# Bacillus subtilis uvrA (UvrABC system protein A) [O34863]

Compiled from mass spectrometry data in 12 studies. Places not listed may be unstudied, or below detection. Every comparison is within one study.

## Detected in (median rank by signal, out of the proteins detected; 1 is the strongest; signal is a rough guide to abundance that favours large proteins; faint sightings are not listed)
* spores | #280 of 1500 (2 studies, 160 to 400)
* pellicle biofilm | #680 of 2500 (1 study)
* cultured cells | #570 of 1700 (7 studies, 150 to 1100)
* spores and germinating cells | #640 of 1500 (1 study)

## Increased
* transition phase vs late exponential phase, ymcA deletion [Bacillus subtilis 168 cells grown in LB]: 1.9× (n=4)
* transition phase vs late exponential phase, (p)ppGpp0 mutant [Bacillus subtilis 168 cells grown in LB]: 2.3× (n=4)
* transition phase vs late exponential phase, (p)ppGpp0 ymcA double mutant [Bacillus subtilis 168 cells grown in LB]: 3.7× (n=4)

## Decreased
* subtilin-induced IsaA production (2 h) vs non-induced [cytosolic fraction of Bacillus subtilis 168 carrying pRAG3::isaA grown in LB medium]: quantified only in non-induced (n=3)